Title: rpsM 30S ribosomal protein S13 in Vibrio parahaemolyticus

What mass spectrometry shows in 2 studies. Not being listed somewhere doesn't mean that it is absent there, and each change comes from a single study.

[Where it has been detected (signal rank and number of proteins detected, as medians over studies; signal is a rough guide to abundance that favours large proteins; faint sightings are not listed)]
• cultured cells — rank 48 of 2200 (1 study)
• biofilm — rank 42 of 1600 (1 study)

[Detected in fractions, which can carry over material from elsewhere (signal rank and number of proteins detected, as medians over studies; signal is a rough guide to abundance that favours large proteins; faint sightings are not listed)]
• cultured cells, culture medium — rank 280 of 1200 (1 study)